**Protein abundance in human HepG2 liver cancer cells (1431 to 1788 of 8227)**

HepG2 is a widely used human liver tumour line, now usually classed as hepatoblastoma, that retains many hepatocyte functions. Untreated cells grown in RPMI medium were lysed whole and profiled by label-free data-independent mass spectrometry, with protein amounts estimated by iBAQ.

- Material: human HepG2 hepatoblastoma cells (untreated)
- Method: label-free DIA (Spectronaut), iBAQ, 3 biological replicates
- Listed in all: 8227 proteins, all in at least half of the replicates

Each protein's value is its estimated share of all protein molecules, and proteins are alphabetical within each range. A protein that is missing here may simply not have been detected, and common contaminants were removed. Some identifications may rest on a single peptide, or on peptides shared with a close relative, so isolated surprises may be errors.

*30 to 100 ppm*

| symbol | accession | protein |
| --- | --- | --- |
| A1CF | Q9NQ94 | APOBEC1 complementation factor |
| ACADS | P16219 | Short-chain specific acyl-CoA dehydrogenase, mitochondrial |
| ACBD3 | Q9H3P7 | Golgi resident protein GCP60 |
| ACIN1 | Q9UKV3 | Apoptotic chromatin condensation inducer in the nucleus |
| ACOT9 | Q9Y305 | Acyl-coenzyme A thioesterase 9, mitochondrial |
| ACTR1A | P61163 | Alpha-centractin |
| ACTR1B | P42025 | Beta-centractin |
| ADAR | P55265 | Double-stranded RNA-specific adenosine deaminase |
| ADD1 | P35611 | Alpha-adducin |
| ADPRS | Q9NX46 | ADP-ribosylhydrolase ARH3 |
| AFG3L2 | Q9Y4W6 | Mitochondrial inner membrane m-AAA protease component AFG3L2 |
| AGFG1 | P52594 | Arf-GAP domain and FG repeat-containing protein 1 |
| AIFM2 | Q9BRQ8 | Ferroptosis suppressor protein 1 |
| AIP | O00170 | AH receptor-interacting protein |
| ALDH5A1 | P51649 | Succinate-semialdehyde dehydrogenase, mitochondrial |
| ALDH9A1 | P49189 | 4-trimethylaminobutyraldehyde dehydrogenase |
| ANPEP | P15144 | Aminopeptidase N |
| AP2A1 | O95782 | AP-2 complex subunit alpha-1 |
| ARHGAP18 | Q8N392 | Rho GTPase-activating protein 18 |
| ARL2 | P36404 | ADP-ribosylation factor-like protein 2 |
| ARPC5L | Q9BPX5 | Actin-related protein 2/3 complex subunit 5-like protein |
| ASAH1 | Q13510 | Acid ceramidase |
| ATP6V1B2 | P21281 | V-type proton ATPase subunit B, brain isoform |
| ATXN10 | Q9UBB4 | Ataxin-10 |
| BLMH | Q13867 | Bleomycin hydrolase |
| BPHL | Q86WA6 | Serine hydrolase BPHL |
| BPNT1 | O95861 | 3'(2'),5'-bisphosphate nucleotidase 1 |
| BUD31 | P41223 | Protein BUD31 homolog |
| BZW2 | Q9Y6E2 | eIF5-mimic protein 1 |
| C11orf54 | Q9H0W9 | Ester hydrolase C11orf54 |
| C11orf98 | E9PRG8 | Uncharacterized protein C11orf98 |
| C4A | P0C0L4 | Complement C4-A |
| CAMK2D | Q13557 | Calcium/calmodulin-dependent protein kinase type II subunit delta |
| CARS1 | P49589 | Cysteine--tRNA ligase, cytoplasmic |
| CASP3 | P42574 | Caspase-3 |
| CBFB | Q13951 | Core-binding factor subunit beta |
| CBX5 | P45973 | Chromobox protein homolog 5 |
| CCAR1 | Q8IX12 | Cell division cycle and apoptosis regulator protein 1 |
| CCDC124 | Q96CT7 | Coiled-coil domain-containing protein 124 |
| CCDC6 | Q16204 | Coiled-coil domain-containing protein 6 |
| CCDC86 | Q9H6F5 | Coiled-coil domain-containing protein 86 |
| CD2AP | Q9Y5K6 | CD2-associated protein |
| CD2BP2 | O95400 | CD2 antigen cytoplasmic tail-binding protein 2 |
| CDK6 | Q00534 | Cyclin-dependent kinase 6 |
| CFAP20 | Q9Y6A4 | Cilia- and flagella-associated protein 20 |
| CHDH | Q8NE62 | Choline dehydrogenase, mitochondrial |
| CHMP1A | Q9HD42 | Charged multivesicular body protein 1a |
| CLINT1 | Q14677 | Clathrin interactor 1 |
| CLUH | O75153 | Clustered mitochondria protein homolog |
| CNBP | P62633 | CCHC-type zinc finger nucleic acid binding protein |
| COA6 | Q5JTJ3 | Cytochrome c oxidase assembly factor 6 homolog |
| COPS4 | Q9BT78 | COP9 signalosome complex subunit 4 |
| COPS6 | Q7L5N1 | COP9 signalosome complex subunit 6 |
| COX7A2L | O14548 | Cytochrome c oxidase subunit 7A2-like, mitochondrial |
| CPNE3 | O75131 | Copine-3 |
| CPSF7 | Q8N684 | Cleavage and polyadenylation specificity factor subunit 7 |
| CRIP2 | P52943 | Cysteine-rich protein 2 |
| CRK | P46108 | Adapter molecule crk |
| CSDE1 | O75534 | Cold shock domain-containing protein E1 |
| CSK | P41240 | Tyrosine-protein kinase CSK |
| CTNNA1 | P35221 | Catenin alpha-1 |
| CTPS1 | P17812 | CTP synthase 1 |
| CWC15 | Q9P013 | Spliceosome-associated protein CWC15 homolog |
| CYP51A1 | Q16850 | Lanosterol 14-alpha demethylase |
| DCPS | Q96C86 | m7GpppX diphosphatase |
| DCTPP1 | Q9H773 | dCTP pyrophosphatase 1 |
| DDRGK1 | Q96HY6 | DDRGK domain-containing protein 1 |
| DFFA | O00273 | DNA fragmentation factor subunit alpha |
| DHRS1 | Q96LJ7 | Dehydrogenase/reductase SDR family member 1 |
| DNAJA3 | Q96EY1 | DnaJ homolog subfamily A member 3, mitochondrial |
| DNAJC11 | Q9NVH1 | DnaJ homolog subfamily C member 11 |
| DNAJC7 | Q99615 | DnaJ homolog subfamily C member 7 |
| DPP4 | P27487 | Dipeptidyl peptidase 4 |
| DUT | P33316 | Deoxyuridine 5'-triphosphate nucleotidohydrolase, mitochondrial |
| DYNC1I2 | Q13409 | Cytoplasmic dynein 1 intermediate chain 2 |
| DYNC1LI1 | Q9Y6G9 | Cytoplasmic dynein 1 light intermediate chain 1 |
| DYNC1LI2 | O43237 | Cytoplasmic dynein 1 light intermediate chain 2 |
| ECHDC1 | Q9NTX5 | Ethylmalonyl-CoA decarboxylase |
| EEA1 | Q15075 | Early endosome antigen 1 |
| EHD1 | Q9H4M9 | EH domain-containing protein 1 |
| EHHADH | Q08426 | Peroxisomal bifunctional enzyme |
| EIF1AD | Q8N9N8 | Probable RNA-binding protein EIF1AD |
| EIF2AK2 | P19525 | Interferon-induced, double-stranded RNA-activated protein kinase |
| EIF2B1 | Q14232 | Translation initiation factor eIF2B subunit alpha |
| EIF2B4 | Q9UI10 | Translation initiation factor eIF2B subunit delta |
| ELP1 | O95163 | Elongator complex protein 1 |
| ENAH | Q8N8S7 | Protein enabled homolog |
| EPB41L2 | O43491 | Band 4.1-like protein 2 |
| ERGIC1 | Q969X5 | Endoplasmic reticulum-Golgi intermediate compartment protein 1 |
| EXOSC4 | Q9NPD3 | Exosome complex component RRP41 |
| F11R | Q9Y624 | Junctional adhesion molecule A |
| FBXO2 | Q9UK22 | F-box only protein 2 |
| FIP1L1 | Q6UN15 | Pre-mRNA 3'-end-processing factor FIP1 |
| FKBP5 | Q13451 | Peptidyl-prolyl cis-trans isomerase FKBP5 |
| FTCD | O95954 | Formimidoyltransferase-cyclodeaminase |
| FTO | Q9C0B1 | Alpha-ketoglutarate-dependent dioxygenase FTO |
| FTSJ3 | Q8IY81 | pre-rRNA 2'-O-ribose RNA methyltransferase FTSJ3 |
| FXR1 | P51114 | RNA-binding protein FXR1 |
| GATD1 | Q8NB37 | Glutamine amidotransferase-like class 1 domain-containing protein 1 |
| GCDH | Q92947 | Glutaryl-CoA dehydrogenase, mitochondrial |
| GCHFR | P30047 | GTP cyclohydrolase 1 feedback regulatory protein |
| GCLM | P48507 | Glutamate--cysteine ligase regulatory subunit |
| GDF15 | Q99988 | Growth/differentiation factor 15 |
| GGCT | O75223 | Gamma-glutamylcyclotransferase |
| GGH | Q92820 | Gamma-glutamyl hydrolase |
| GHITM | Q9H3K2 | Growth hormone-inducible transmembrane protein |
| GK | P32189 | Glycerol kinase |
| GLB1 | P16278 | Beta-galactosidase |
| GLG1 | Q92896 | Golgi apparatus protein 1 |
| GMFB | P60983 | Glia maturation factor beta |
| GMPPB | Q9Y5P6 | Mannose-1-phosphate guanylyltransferase catalytic subunit beta |
| GNAS | P63092 | Guanine nucleotide-binding protein G(s) subunit alpha isoforms short |
| GNB1 | P62873 | Guanine nucleotide-binding protein G(I)/G(S)/G(T) subunit beta-1 |
| GRWD1 | Q9BQ67 | Glutamate-rich WD repeat-containing protein 1 |
| GSN | P06396 | Gelsolin |
| GSTM3 | P21266 | Glutathione S-transferase Mu 3 |
| HAGH | Q16775 | Hydroxyacylglutathione hydrolase, mitochondrial |
| HAS1 | Q92839 | Hyaluronan synthase 1 |
| HAT1 | O14929 | Histone acetyltransferase type B catalytic subunit |
| HEBP1 | Q9NRV9 | Heme-binding protein 1 |
| HIBCH | Q6NVY1 | 3-hydroxyisobutyryl-CoA hydrolase, mitochondrial |
| HIC2 | Q96JB3 | Hypermethylated in cancer 2 protein |
| HK2 | P52789 | Hexokinase-2 |
| HMBS | P08397 | Porphobilinogen deaminase |
| HMGN4 | O00479 | High mobility group nucleosome-binding domain-containing protein 4 |
| HMOX2 | P30519 | Heme oxygenase 2 |
| HNRNPUL1 | Q9BUJ2 | Heterogeneous nuclear ribonucleoprotein U-like protein 1 |
| HS1BP3 | Q53T59 | HCLS1-binding protein 3 |
| HS2ST1 | Q7LGA3 | Heparan sulfate 2-O-sulfotransferase 1 |
| IDE | P14735 | Insulin-degrading enzyme |
| IGF2R | P11717 | Cation-independent mannose-6-phosphate receptor |
| IK | Q13123 | Protein Red |
| IKBIP | Q70UQ0 | Inhibitor of nuclear factor kappa-B kinase-interacting protein |
| IMP3 | Q9NV31 | U3 small nucleolar ribonucleoprotein protein IMP3 |
| IMP4 | Q96G21 | U3 small nucleolar ribonucleoprotein protein IMP4 |
| IMPA1 | P29218 | Inositol monophosphatase 1 |
| IRAG2 | Q12912 | Inositol 1,4,5-triphosphate receptor associated 2 |
| IRF2BP2 | Q7Z5L9 | Interferon regulatory factor 2-binding protein 2 |
| ISG15 | P05161 | Ubiquitin-like protein ISG15 |
| JPT1 | Q9UK76 | Jupiter microtubule associated homolog 1 |
| KPNA3 | O00505 | Importin subunit alpha-4 |
| KPNA4 | O00629 | Importin subunit alpha-3 |
| KRR1 | Q13601 | KRR1 small subunit processome component homolog |
| LAD1 | O00515 | Ladinin-1 |
| LAMP2 | P13473 | Lysosome-associated membrane glycoprotein 2 |
| LARP1 | Q6PKG0 | La-related protein 1 |
| LBR | Q14739 | Delta(14)-sterol reductase LBR |
| LSS | P48449 | Lanosterol synthase |
| MAGT1 | Q9H0U3 | Dolichyl-diphosphooligosaccharide--protein glycosyltransferase subunit MAGT1 |
| MAOB | P27338 | Amine oxidase [flavin-containing] B |
| MAP2K2 | P36507 | Dual specificity mitogen-activated protein kinase kinase 2 |
| MCM2 | P49736 | DNA replication licensing factor MCM2 |
| MCM6 | Q14566 | DNA replication licensing factor MCM6 |
| METTL1 | Q9UBP6 | tRNA (guanine-N(7)-)-methyltransferase |
| MGME1 | Q9BQP7 | Mitochondrial genome maintenance exonuclease 1 |
| MIEF1 | L0R8F8 | Mitochondrial ribosome and complex I assembly factor AltMIEF1 |
| MIPEP | Q99797 | Mitochondrial intermediate peptidase |
| MRPL1 | Q9BYD6 | Large ribosomal subunit protein uL1m |
| MRPL14 | Q6P1L8 | Large ribosomal subunit protein uL14m |
| MRPL22 | Q9NWU5 | Large ribosomal subunit protein uL22m |
| MRPL28 | Q13084 | Large ribosomal subunit protein bL28m |
| MRPL34 | Q9BQ48 | Large ribosomal subunit protein bL34m |
| MRPL39 | Q9NYK5 | Large ribosomal subunit protein mL39 |
| MRPL40 | Q9NQ50 | Large ribosomal subunit protein mL40 |
| MRPL43 | Q8N983 | Large ribosomal subunit protein mL43 |
| MRPL44 | Q9H9J2 | Large ribosomal subunit protein mL44 |
| MRPL46 | Q9H2W6 | Large ribosomal subunit protein mL46 |
| MRPL47 | Q9HD33 | Large ribosomal subunit protein uL29m |
| MRPL53 | Q96EL3 | Large ribosomal subunit protein mL53 |
| MRPL54 | Q6P161 | Large ribosomal subunit protein mL54 |
| MRPL9 | Q9BYD2 | Large ribosomal subunit protein bL9m |
| MRPS11 | P82912 | Small ribosomal subunit protein uS11m |
| MRPS18A | Q9NVS2 | Large ribosomal subunit protein mL66 |
| MRPS2 | Q9Y399 | Small ribosomal subunit protein uS2m |
| MRPS25 | P82663 | Small ribosomal subunit protein mS25 |
| MRPS26 | Q9BYN8 | Small ribosomal subunit protein mS26 |
| MRPS35 | P82673 | Small ribosomal subunit protein mS35 |
| MRPS9 | P82933 | Small ribosomal subunit protein uS9m |
| MSH2 | P43246 | DNA mismatch repair protein Msh2 |
| MTHFD1L | Q6UB35 | Monofunctional C1-tetrahydrofolate synthase, mitochondrial |
| MTPN | P58546 | Myotrophin |
| MTREX | P42285 | Exosome RNA helicase MTR4 |
| MTTP | P55157 | Microsomal triglyceride transfer protein large subunit |
| MYBBP1A | Q9BQG0 | Myb-binding protein 1A |
| MYCBP | Q99417 | c-Myc-binding protein |
| MYL6B | P14649 | Myosin light chain 6B |
| MYO1B | O43795 | Unconventional myosin-Ib |
| MYO1C | O00159 | Unconventional myosin-Ic |
| NAA10 | P41227 | N-alpha-acetyltransferase 10 |
| NAA15 | Q9BXJ9 | N-alpha-acetyltransferase 15, NatA auxiliary subunit |
| NCEH1 | Q6PIU2 | Neutral cholesterol ester hydrolase 1 |
| NCLN | Q969V3 | BOS complex subunit NCLN |
| NCOA5 | Q9HCD5 | Nuclear receptor coactivator 5 |
| NDUFAB1 | O14561 | Acyl carrier protein, mitochondrial |
| NDUFB1 | O75438 | NADH dehydrogenase [ubiquinone] 1 beta subcomplex subunit 1 |
| NDUFB5 | O43674 | NADH dehydrogenase [ubiquinone] 1 beta subcomplex subunit 5, mitochondrial |
| NDUFB6 | O95139 | NADH dehydrogenase [ubiquinone] 1 beta subcomplex subunit 6 |
| NDUFB8 | O95169 | NADH dehydrogenase [ubiquinone] 1 beta subcomplex subunit 8, mitochondrial |
| NDUFS4 | O43181 | NADH dehydrogenase [ubiquinone] iron-sulfur protein 4, mitochondrial |
| NDUFS7 | O75251 | NADH dehydrogenase [ubiquinone] iron-sulfur protein 7, mitochondrial |
| NELFE | P18615 | Negative elongation factor E |
| NIP7 | Q9Y221 | 60S ribosome subunit biogenesis protein NIP7 homolog |
| NNT | Q13423 | NAD(P) transhydrogenase, mitochondrial |
| NOC2L | Q9Y3T9 | Nucleolar complex protein 2 homolog |
| NOMO2 | Q5JPE7 | BOS complex subunit NOMO2 |
| NOP53 | Q9NZM5 | Ribosome biogenesis protein NOP53 |
| NOP9 | Q86U38 | Nucleolar protein 9 |
| NOSIP | Q9Y314 | Nitric oxide synthase-interacting protein |
| NSA2 | O95478 | Ribosome biogenesis protein NSA2 homolog |
| NSDHL | Q15738 | Sterol-4-alpha-carboxylate 3-dehydrogenase, decarboxylating |
| NTPCR | Q9BSD7 | Cancer-related nucleoside-triphosphatase |
| NUBP1 | P53384 | Cytosolic Fe-S cluster assembly factor NUBP1 |
| NUCB1 | Q02818 | Nucleobindin-1 |
| NUDT4 | Q9NZJ9 | Diphosphoinositol polyphosphate phosphohydrolase 2 |
| NUP35 | Q8NFH5 | Nucleoporin NUP35 |
| OGDH | Q02218 | 2-oxoglutarate dehydrogenase complex component E1 |
| OXA1L | Q15070 | Mitochondrial inner membrane protein OXA1L |
| OXSR1 | O95747 | Serine/threonine-protein kinase OSR1 |
| PAFAH1B1 | P43034 | Platelet-activating factor acetylhydrolase IB subunit beta |
| PBDC1 | Q9BVG4 | Protein PBDC1 |
| PCCB | P05166 | Propionyl-CoA carboxylase beta chain, mitochondrial |
| PDCD10 | Q9BUL8 | Programmed cell death protein 10 |
| PDE12 | Q6L8Q7 | 2',5'-phosphodiesterase 12 |
| PDF | Q9HBH1 | Peptide deformylase, mitochondrial |
| PDHX | O00330 | Pyruvate dehydrogenase protein X component, mitochondrial |
| PES1 | O00541 | Pescadillo homolog |
| PFDN1 | O60925 | Prefoldin subunit 1 |
| PFDN4 | Q9NQP4 | Prefoldin subunit 4 |
| PGM2 | Q96G03 | Phosphopentomutase |
| PIN1 | Q13526 | Peptidyl-prolyl cis-trans isomerase NIMA-interacting 1 |
| PIPOX | Q9P0Z9 | Peroxisomal sarcosine oxidase |
| PLEC | Q15149 | Plectin |
| PLOD1 | Q02809 | Procollagen-lysine,2-oxoglutarate 5-dioxygenase 1 |
| PMVK | Q15126 | Phosphomevalonate kinase |
| POFUT1 | Q9H488 | GDP-fucose protein O-fucosyltransferase 1 |
| POLA1 | P09884 | DNA polymerase alpha catalytic subunit |
| POLR1C | O15160 | DNA-directed RNA polymerases I and III subunit RPAC1 |
| POLR2E | P19388 | DNA-directed RNA polymerases I, II, and III subunit RPABC1 |
| POLR2L | P62875 | DNA-directed RNA polymerases I, II, and III subunit RPABC5 |
| PPAT | Q06203 | Amidophosphoribosyltransferase |
| PPHLN1 | Q8NEY8 | Periphilin-1 |
| PPIH | O43447 | Peptidyl-prolyl cis-trans isomerase H |
| PPIL3 | Q9H2H8 | Peptidyl-prolyl cis-trans isomerase-like 3 |
| PPP1R2 | P41236 | Protein phosphatase inhibitor 2 |
| PPP1R8 | Q12972 | Nuclear inhibitor of protein phosphatase 1 |
| PPP2R5D | Q14738 | Serine/threonine-protein phosphatase 2A 56 kDa regulatory subunit delta isoform |
| PREB | Q9HCU5 | Guanine nucleotide-exchange factor SEC12 |
| PREP | P48147 | Prolyl endopeptidase |
| PRPF6 | O94906 | Pre-mRNA-processing factor 6 |
| PRPS2 | P11908 | Ribose-phosphate pyrophosphokinase 2 |
| PRPSAP1 | Q14558 | Phosphoribosyl pyrophosphate synthase-associated protein 1 |
| PRRC1 | Q96M27 | Protein PRRC1 |
| PSMD9 | O00233 | 26S proteasome non-ATPase regulatory subunit 9 |
| PTCD3 | Q96EY7 | Small ribosomal subunit protein mS39 |
| PTMS | P20962 | Parathymosin |
| PTPA | Q15257 | Serine/threonine-protein phosphatase 2A activator |
| PTPN1 | P18031 | Tyrosine-protein phosphatase non-receptor type 1 |
| PTRHD1 | Q6GMV3 | Putative peptidyl-tRNA hydrolase PTRHD1 |
| QKI | Q96PU8 | KH domain-containing RNA-binding protein QKI |
| RAB32 | Q13637 | Ras-related protein Rab-32 |
| RABGGTA | Q92696 | Geranylgeranyl transferase type-2 subunit alpha |
| RAD50 | Q92878 | DNA repair protein RAD50 |
| RALA | P11233 | Ras-related protein Ral-A |
| RANBP3 | Q9H6Z4 | Ran-binding protein 3 |
| RAVER1 | Q8IY67 | Ribonucleoprotein PTB-binding 1 |
| RBM17 | Q96I25 | Splicing factor 45 |
| RBP1 | P09455 | Retinol-binding protein 1 |
| RCN1 | Q15293 | Reticulocalbin-1 |
| RECQL | P46063 | ATP-dependent DNA helicase Q1 |
| RELA | Q04206 | Transcription factor p65 |
| ROBO1 | Q9Y6N7 | Roundabout homolog 1 |
| ROCK2 | O75116 | Rho-associated protein kinase 2 |
| RPF2 | Q9H7B2 | Ribosome production factor 2 homolog |
| RPIA | P49247 | Ribose-5-phosphate isomerase |
| RPRD1A | Q96P16 | Regulation of nuclear pre-mRNA domain-containing protein 1A |
| RPS27A | P62979 | Ubiquitin-ribosomal protein eS31 fusion protein |
| S100A11 | P31949 | Protein S100-A11 |
| S100A13 | Q99584 | Protein S100-A13 |
| SAFB | Q15424 | Scaffold attachment factor B1 |
| SAMM50 | Q9Y512 | Sorting and assembly machinery component 50 homolog |
| SARS2 | Q9NP81 | Serine--tRNA ligase, mitochondrial |
| SART3 | Q15020 | Spliceosome associated factor 3, U4/U6 recycling protein |
| SCAMP3 | O14828 | Secretory carrier-associated membrane protein 3 |
| SCP2 | P22307 | Sterol carrier protein 2 |
| SDC1 | P18827 | Syndecan-1 |
| SEC23IP | Q9Y6Y8 | SEC23-interacting protein |
| SEC61A1 | P61619 | Protein transport protein Sec61 subunit alpha isoform 1 |
| SEC63 | Q9UGP8 | Translocation protein SEC63 homolog |
| SELENBP1 | Q13228 | Methanethiol oxidase |
| SEPHS1 | P49903 | Selenide, water dikinase 1 |
| SGPL1 | O95470 | Sphingosine-1-phosphate lyase 1 |
| SH3BGRL2 | Q9UJC5 | SH3 domain-binding glutamic acid-rich-like protein 2 |
| SLC16A1 | P53985 | Monocarboxylate transporter 1 |
| SLC25A24 | Q6NUK1 | Mitochondrial adenyl nucleotide antiporter SLC25A24 |
| SLC39A14 | Q15043 | Metal cation symporter ZIP14 |
| SLX9 | Q9NSI2 | Ribosome biogenesis protein SLX9 homolog |
| SMARCA5 | O60264 | SWI/SNF-related matrix-associated actin-dependent regulator of chromatin subfamily A member 5 |
| SMNDC1 | O75940 | Survival of motor neuron-related-splicing factor 30 |
| SMS | P52788 | Spermine synthase |
| SMU1 | Q2TAY7 | WD40 repeat-containing protein SMU1 |
| SNRNP27 | Q8WVK2 | U4/U6.U5 small nuclear ribonucleoprotein 27 kDa protein |
| SNTB2 | Q13425 | Beta-2-syntrophin |
| SNX1 | Q13596 | Sorting nexin-1 |
| SOX13 | Q9UN79 | Transcription factor SOX-13 |
| SPRYD4 | Q8WW59 | SPRY domain-containing protein 4 |
| SQOR | Q9Y6N5 | Sulfide:quinone oxidoreductase, mitochondrial |
| SRP19 | P09132 | Signal recognition particle 19 kDa protein |
| SRRM2 | Q9UQ35 | Serine/arginine repetitive matrix protein 2 |
| STAT3 | P40763 | Signal transducer and activator of transcription 3 |
| STIM1 | Q13586 | Stromal interaction molecule 1 |
| STK38L | Q9Y2H1 | Serine/threonine-protein kinase 38-like |
| STOM | P27105 | Stomatin |
| STT3B | Q8TCJ2 | Dolichyl-diphosphooligosaccharide--protein glycosyltransferase subunit STT3B |
| TACO1 | Q9BSH4 | Translational activator of cytochrome c oxidase 1 |
| TBL2 | Q9Y4P3 | Transducin beta-like protein 2 |
| TES | Q9UGI8 | Testin |
| TGFBR2 | P37173 | TGF-beta receptor type-2 |
| THEM6 | Q8WUY1 | Protein THEM6 |
| THUMPD1 | Q9NXG2 | THUMP domain-containing protein 1 |
| TIAL1 | Q01085 | Nucleolysin TIAR |
| TIMM50 | Q3ZCQ8 | Mitochondrial import inner membrane translocase subunit TIM50 |
| TM9SF2 | Q99805 | Transmembrane 9 superfamily member 2 |
| TMED4 | Q7Z7H5 | Transmembrane emp24 domain-containing protein 4 |
| TMED7 | Q9Y3B3 | Transmembrane emp24 domain-containing protein 7 |
| TMEM128 | Q5BJH2 | Transmembrane protein 128 |
| TMEM205 | Q6UW68 | Transmembrane protein 205 |
| TMEM214 | Q6NUQ4 | Transmembrane protein 214 |
| TMOD3 | Q9NYL9 | Tropomodulin-3 |
| TMX2 | Q9Y320 | Thioredoxin-related transmembrane protein 2 |
| TNPO1 | Q92973 | Transportin-1 |
| TOMM20 | Q15388 | Mitochondrial import receptor subunit TOM20 homolog |
| TPM1 | P09493 | Tropomyosin alpha-1 chain |
| TPR | P12270 | Nucleoprotein TPR |
| TRAPPC1 | Q9Y5R8 | Trafficking protein particle complex subunit 1 |
| TRAPPC3 | O43617 | Trafficking protein particle complex subunit 3 |
| TRAPPC4 | Q9Y296 | Trafficking protein particle complex subunit 4 |
| TRIR | Q9BQ61 | Telomerase RNA component interacting RNase |
| TSNAX | Q99598 | Translin-associated protein X |
| TSR1 | Q2NL82 | Pre-rRNA-processing protein TSR1 homolog |
| TUBA1C | Q9BQE3 | Tubulin alpha-1C chain |
| TUBG1 | P23258 | Tubulin gamma-1 chain |
| TXNDC9 | O14530 | Thioredoxin domain-containing protein 9 |
| UBAP2L | Q14157 | Ubiquitin-associated protein 2-like |
| UBE2Z | Q9H832 | Ubiquitin-conjugating enzyme E2 Z |
| UBLCP1 | Q8WVY7 | Ubiquitin-like domain-containing CTD phosphatase 1 |
| UBTF | P17480 | Nucleolar transcription factor 1 |
| UBXN1 | Q04323 | UBX domain-containing protein 1 |
| UCHL5 | Q9Y5K5 | Ubiquitin carboxyl-terminal hydrolase isozyme L5 |
| UQCC2 | Q9BRT2 | Ubiquinol-cytochrome c reductase complex assembly factor 2 |
| USP10 | Q14694 | Ubiquitin carboxyl-terminal hydrolase 10 |
| VBP1 | P61758 | Prefoldin subunit 3 |
| VPS4B | O75351 | Vacuolar protein sorting-associated protein 4B |
| WBP11 | Q9Y2W2 | WW domain-binding protein 11 |
| YES1 | P07947 | Tyrosine-protein kinase Yes |
| YKT6 | O15498 | Synaptobrevin homolog YKT6 |
| ZC3H15 | Q8WU90 | Zinc finger CCCH domain-containing protein 15 |
| ZFR | Q96KR1 | Zinc finger RNA-binding protein |
| ZNF444 | Q8N0Y2 | Zinc finger protein 444 |